== Glutaminyl-peptide cyclotransferase, putative (PF3D7_1446900), Plasmodium falciparum ==

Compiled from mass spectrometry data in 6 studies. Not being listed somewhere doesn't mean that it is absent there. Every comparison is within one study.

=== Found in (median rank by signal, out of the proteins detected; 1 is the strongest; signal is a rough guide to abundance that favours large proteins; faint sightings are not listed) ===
* gametocytes  #900 of 4300 (1 study)
* cultured cells (Plasmodium falciparum with Homo sapiens)  #1000 of 2500 (1 study)
* asexual blood stage (Plasmodium falciparum with Homo sapiens)  #1800 of 5900 (1 study)
* cultured cells  #1500 of 3800 (2 studies, 1300 to 1800)
* stage V gametocytes  #1200 of 2300 (1 study)

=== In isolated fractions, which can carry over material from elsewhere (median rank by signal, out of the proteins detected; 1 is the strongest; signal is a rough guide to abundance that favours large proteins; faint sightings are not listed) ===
* gametocytes, 25-35% sucrose fraction  #290 of 1600 (1 study)
* gametocytes, 35-45% sucrose fraction  #410 of 1700 (1 study)
* gametocytes, 45-60% sucrose fraction  #420 of 1700 (1 study)